## B4galt5 (Beta-1,4-galactosyltransferase 5), Mus musculus

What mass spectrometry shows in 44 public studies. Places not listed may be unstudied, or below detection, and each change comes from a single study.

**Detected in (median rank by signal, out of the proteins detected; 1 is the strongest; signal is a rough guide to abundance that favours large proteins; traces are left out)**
- blood myeloid cells | rank 370 of 6000 (1 study)
- blood plasma | rank 340 of 760 (3 studies, 300 to 430)
- spinal cord macrophages | rank 1700 of 8400 (1 study)
- calvaria | rank 1300 of 4600 (1 study)
- pancreas | rank 1900 of 7900 (1 study)
- forearm bone | rank 2100 of 6400 (1 study)
- RAW264.7 cells | rank 1500 of 2800 (1 study)
- pelvis | rank 2300 of 6100 (1 study)
- femur | rank 2300 of 6200 (1 study)
- microglia | rank 2900 of 6700 (2 studies, 2400 to 3400)
- hepatoma cells | rank 3600 of 8600 (1 study)
- Y1 cells | rank 2300 of 3400 (1 study)
- cultured microglia | rank 3400 of 7000 (1 study)
- activated splenocytes | rank 3200 of 5000 (1 study)
- peritoneal macrophages | rank 3900 of 6800 (1 study)
- cytotoxic T cells | rank 3700 of 6300 (2 studies, 3600 to 3900)
- liver | rank 4000 of 7200 (2 studies, 3500 to 4500)
- muscle stem cells | rank 4100 of 6900 (1 study)
- Neuro-2a cells | rank 4500 of 7200 (2 studies, 3700 to 5200)
- colon | rank 4700 of 7400 (2 studies, 2700 to 6800)
- hematopoietic progenitor cells | rank 4600 of 6600 (1 study)
- BV-2 cells | rank 5600 of 8100 (1 study)

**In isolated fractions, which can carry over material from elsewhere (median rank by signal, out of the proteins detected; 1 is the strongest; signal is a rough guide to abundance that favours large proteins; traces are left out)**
- 8661 pancreatic cancer cells, culture medium | rank 440 of 2600 (1 study)
- cultured cancer cell lines, extracellular vesicles | rank 380 of 1400 (1 study)
- reprogrammed hepatocytes, culture medium | rank 430 of 1700 (1 study)
- 9091 pancreatic cancer cells, culture medium | rank 790 of 2700 (1 study)
- cancer-associated fibroblasts, culture medium | rank 980 of 3400 (1 study)

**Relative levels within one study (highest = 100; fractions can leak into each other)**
- cultured microglia 100, microglia 27, BV-2 cells 22
- fractions of 4T1 cells: motile vesicles 100, blebbisomes 58, 2800 g pellet 47, small extracellular vesicles 39, down to large extracellular vesicles 19

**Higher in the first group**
- LPS + IL-4 stimulation vs naive, in primary B cells from mouse lymph nodes, activated in culture: 4.5× (n=3)
- activated vs naive, in primary B cells from mouse lymph nodes: quantified only in Activated control (n=3)
- LPS and IL-4 (24 h) vs naive, in CD19+ B cells sorted from lymph nodes of adult C57BL/6 mice: quantified only in LPS + IL-4 (n=3)
- anti-IgM + IL-4 (40 h) vs naive, in B cells purified from lymph nodes of adult C57BL/6 mice: quantified only in IgM + IL-4 (n=3)
- Compound 27 Elovl1 inhibitor (7 days) vs vehicle, in membrane fraction of bone marrow cells from INR leukemic mice co-cultured with bone marrow endothelial cells: 2.4× (n=3)
- CD3/CD28 activation for 24 h vs non-stimulated, empty vector, in primary CD4+ T cells from mice transduced with an empty vector: 2.4× (n=4)
- CD3/CD28 activation for 48 h vs non-stimulated, empty vector, in primary CD4+ T cells from mice transduced with an empty vector: 3× (n=4)
- CYLD-deficient vs wild-type, day 3 of reprogramming, in mouse embryonic fibroblasts and early iPSC colonies during reprogramming with Yamanaka factors: 1.6× (n=3)
- Elp3 knockout vs control, both with 50 nM rapamycin, in mouse EPP2 pancreatic cancer cells with doxycycline-induced Cas9: 1.5× (n=5)
- LPS (6 h) vs untreated, in MARCKS knockout cells, in immortalized mouse macrophages with CRISPR MARCKS knockout: 4.1× (n=3)
- LPS (24 h) vs untreated, in MARCKS knockout cells, in immortalized mouse macrophages with CRISPR MARCKS knockout: 2× (n=3)
- CCl4 vs olive oil control, in liver of male C57BL/6 mice: 1.8× (n=3)
- hepatocyte Tsc1 knockout with RagA GTP vs wild type, in livers of adult female mice after 24 h fasting: 1.4× (n=4)
- high-fat diet vs normal chow diet, in liver of mice: 1.6× (n=8)
- osmotic stress (sucrose 450 mosm/L, 24 h) vs control medium, both mock transfected, in mouse embryonic fibroblast (MEF) cells: 4× (n=5)
- APP NL-G-F knock-in vs wild type, 12 months old, in CD11b-positive microglia isolated from cerebrum of mice: 1.7× (n=3)
- IFN-γ and LPS (24 h) vs untreated, in mouse RAW264.7 macrophage cell line: 3× (n=3, technical repeats)
- Pkp2 conditional knockout vs control, in right ventricle of mice: 2.1× (n=5)
- imiquimod with vehicle gel vs vehicle gel only, in back skin of adult mice: 1.9× (n=6)

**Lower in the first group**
- trametinib plus nintedanib (3 days) vs untreated, in secreted proteins in concentrated culture supernatant of mouse 9091 pancreatic cancer cells: 4.5× (n=3)
- trametinib plus nintedanib (7 days) vs untreated, in secreted proteins in concentrated culture supernatant of mouse 9091 pancreatic cancer cells: 4.3× (n=3)
- FOXK1 overexpression vs empty vector, both activated with CD3/CD28 for 48 h, in primary CD4+ T cells from mice transduced with a Foxk1 vector vs primary CD4+ T cells from mice transduced with an empty vector: 1.7× (n=4)
- Usp30 knockout vs wild type, both restimulated with anti-CD3 for 4.5 h, in in vitro activated cytotoxic T lymphocytes from mouse, maintained in IL-2: 1.5× (n=4)
- cycloheximide vs none, during 4.5 h anti-CD3 restimulation, wild type, in in vitro activated cytotoxic T lymphocytes from mouse, maintained in IL-2: 7.8× (n=4)
- doxycycline (4.5 h) vs untreated, both restimulated with anti-CD3, in mouse cytotoxic T lymphocytes (CD8+ effector T cells) expanded in culture: 2× (n=4)
- alcohol-containing diet vs pair-fed control diet, in laser-microdissected crypts of the ileum of adult C57BL mice: 1.6× (n=7)
- NPLC0393 vs no NPLC0393, both with CCl4, in liver of male C57BL/6 mice: 1.4× (n=3)
- BB94 vs DMSO, in conditioned medium of cultured pancreatic cancer cells derived from KPCP mouse tumors: 2.5× (n=3)

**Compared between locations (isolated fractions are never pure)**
- MoVes vs small EVs, in extracellular vesicles from mouse 4T1 breast cancer cells: 2.9× higher (n=3)
- MoVes vs large EVs, in extracellular vesicles from mouse 4T1 breast cancer cells: 4.6× higher (n=3)
- villi vs crypts, both pair-fed, in Mus musculus: 2.4× lower (n=7)